## Unc5b, Netrin receptor UNC5B, Mus musculus [Q8K1S3]

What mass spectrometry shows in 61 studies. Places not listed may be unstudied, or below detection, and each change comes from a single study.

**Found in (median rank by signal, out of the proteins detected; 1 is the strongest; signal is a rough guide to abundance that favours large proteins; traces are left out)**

• Hepa 1-6 cells: #1000 of 7800 (1 study)
• lung fibroblasts: #1900 of 7100 (1 study)
• cerebrospinal fluid: #1200 of 1900 (3 studies, 920 to 1200)
• ML-1 cells: #2400 of 7000 (1 study)
• E0771 cells: #2400 of 6000 (1 study)
• lung adenocarcinoma cells: #2400 of 5500 (1 study)
• podocytes: #2900 of 7400 (1 study)
• pancreatic cancer cells: #2900 of 7100 (1 study)
• fibroblasts: #3100 of 7900 (1 study)
• iKras PDAC cells: #2500 of 5100 (1 study)
• GT1-7 cells: #2200 of 3700 (1 study)
• C2C12 cells: #3100 of 7200 (1 study)
• embryonic fibroblasts: #3200 of 6500 (13 studies, middle half 2700 to 3900)
• hepatoma cells: #3700 of 8600 (1 study)
• AML12 cells: #3000 of 5600 (2 studies, 2400 to 3700)
• Neuro-2a cells: #3700 of 7200 (2 studies, 3000 to 4300)
• cortical astrocytes: #3500 of 6500 (1 study)
• glomeruli: #4400 of 9700 (1 study)
• calvarial osteoblasts: #3200 of 4800 (1 study)
• tenocytes: #3600 of 6200 (1 study)
• NSC-34 cells: #3900 of 6300 (1 study)
• muscle stem cells: #4100 of 6900 (1 study)
• hypothalamus: #4100 of 6300 (1 study)
• thalamus: #5100 of 8800 (1 study)
• kidney glomerulus: #5300 of 8800 (1 study)
• brain endothelial cells: #5000 of 7200 (1 study)
• striatum: #5800 of 8800 (1 study)
• brain: #6500 of 9700 (2 studies, 6200 to 6700)

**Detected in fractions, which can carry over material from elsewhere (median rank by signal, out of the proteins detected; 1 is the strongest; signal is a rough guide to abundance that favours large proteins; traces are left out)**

• pancreatic cancer cells, cell surface: #34 of 590 (1 study)
• 8661 pancreatic cancer cells, culture medium: #150 of 2600 (1 study)
• 9091 pancreatic cancer cells, culture medium: #200 of 2700 (1 study)
• embryonic fibroblasts, cell surface: #250 of 970 (2 studies, 150 to 340)
• E0771 LM2 cells, plasma membrane: #610 of 3300 (1 study)
• iKras PDAC cells, RNA-bound proteins (OOPS interface): #640 of 2600 (1 study)

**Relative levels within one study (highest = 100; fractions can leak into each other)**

• fractions of 4T1 cells: small extracellular vesicles 100, motile vesicles 37, blebbisomes 33, 2800 g pellet 14, down to large extracellular vesicles 11

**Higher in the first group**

• EpCAM+ colonic epithelial cells sorted from distal colon of C57BL/6 mice | wild-type C. rodentium-attached cells (6 dpi) vs uninfected | 1.4x (n=3)
• EpCAM+ colonic epithelial cells sorted from distal colon of C57BL/6 mice | C. rodentium-attached vs non-attached cells, wild-type infection at 6 dpi | 1.7x (n=3)
• EpCAM+ colonic epithelial cells sorted from distal colon of C57BL/6 mice | C. rodentium-attached vs non-attached cells, CRM12 infection at 6 dpi | 1.8x (n=3)
• primary hepatocytes isolated from mouse liver, cultured | Lrrc58 siRNA B vs scramble siRNA | 2x (n=5)
• mouse embryonic fibroblast (MEF) cells | osmotic stress (sucrose 450 mosm/L, 24 h) vs control medium, both Bpgm knockdown | 1.9x (n=5)

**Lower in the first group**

• secreted proteins in concentrated culture supernatant of mouse 9091 pancreatic cancer cells | trametinib plus nintedanib (3 days) vs untreated | 1.8x (n=3)
• secreted proteins in concentrated culture supernatant of mouse 9091 pancreatic cancer cells | trametinib plus nintedanib (7 days) vs untreated | 2x (n=3)
• mouse embryonic fibroblasts and early iPSC colonies during reprogramming with Yamanaka factors | CYLD-deficient vs wild-type, day 4 of reprogramming | 4.2x (n=3)
• mouse embryonic fibroblasts and early iPSC colonies during reprogramming with Yamanaka factors | day 3 vs day 0 of reprogramming, wild-type | 2.3x (n=3)
• mouse embryonic fibroblasts and early iPSC colonies during reprogramming with Yamanaka factors | day 3 vs day 0 of reprogramming, CYLD-deficient | 4.6x (n=3)
• quiescent primary lung fibroblasts from mice, grown to confluence in culture | 450 mOsm/l medium vs 350 mOsm/l control, both at 37 °C | 1.4x (n=2)
• mouse MH22a hepatoma cells | tirapazamine-resistant subline (kept in 5 µM tirapazamine) vs parental line | 1.4x (n=3)
• conditioned medium of cultured pancreatic cancer cells derived from KPCP mouse tumors | BB94 vs DMSO | 4.7x (n=3)

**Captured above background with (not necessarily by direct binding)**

• streptavidin pull-downs of V5-FZD4-BioID from mouse bEnd.3 brain endothelial cells vs streptavidin pull-downs of GFP-BioID from mouse bEnd.3 brain endothelial cells | FZD4-BioID pull-down vs GFP-BioID pull-down | 39x (n=2)
• biotin-labeled proteins enriched from mouse cerebellum after in vivo photo-proximity labeling with GRID2 nanobody Nb381-DBF and labeling reagent 3 (Hyd-PEG4-dBt) | light irradiation (100 mA) vs no light | 4.1x (n=2)
• anti-HA lysosome immunoprecipitates from mouse Neuro-2a neuroblastoma cells | TMEM192-3xHA anti-HA LysoIP vs untagged background, cells without human APOE | 8.7x (n=3)
• anti-HA lysosome immunoprecipitates from mouse Neuro-2a neuroblastoma cells | TMEM192-3xHA anti-HA LysoIP vs untagged background, cells expressing human APOE3 | 12x (n=3)
• anti-HA lysosome immunoprecipitates from mouse Neuro-2a neuroblastoma cells | TMEM192-3xHA anti-HA LysoIP vs untagged background, cells expressing human APOE4 | 11x (n=3)
• streptavidin pull-downs of TurboID-biotinylated proteins from mouse N2a neuroblastoma cells stably expressing TurboID, labelled with 50 µM biotin for 30 min | BIN1 isoform 1-TurboID vs cytosolic TurboID proximity labeling | 2.1x (n=3)

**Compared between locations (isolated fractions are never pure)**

• extracellular vesicles from mouse 4T1 breast cancer cells | MoVes vs small EVs | 2.3x lower (n=3)
• extracellular vesicles from mouse 4T1 breast cancer cells | MoVes vs large EVs | 3x higher (n=3)

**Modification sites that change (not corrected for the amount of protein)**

• S462 phosphorylation (Q8K1S3): ULK1/ULK2 double knockout mouse embryonic fibroblasts | human ULK1 re-expression vs vector control, both starved in HBSS | 2.2x higher (n=5)
• S528 phosphorylation (Q8K1S3): mouse 3T3-L1 adipocytes differentiated in culture | dexamethasone vs untreated, both insulin-stimulated | 2.7x lower (n=4)
• S528 phosphorylation (Q8K1S3): mouse 3T3-L1 adipocytes differentiated in culture | dexamethasone vs untreated, both unstimulated | 3.3x lower (n=4)
• S531 phosphorylation (Q8K1S3): mouse 3T3-L1 adipocytes differentiated in culture | dexamethasone vs untreated, both insulin-stimulated | 3.6x lower (n=4)
• S531 phosphorylation (Q8K1S3): mouse 3T3-L1 adipocytes differentiated in culture | dexamethasone vs untreated, both unstimulated | 4.1x lower (n=4)
• Y774 phosphotyrosine (Q8K1S3): mouse NMuMG mammary epithelial cells stably expressing the indicated construct | Fgfr2 lacking exon 18 vs full-length Fgfr2 | quantified only in Fgfr2-FL (n=3)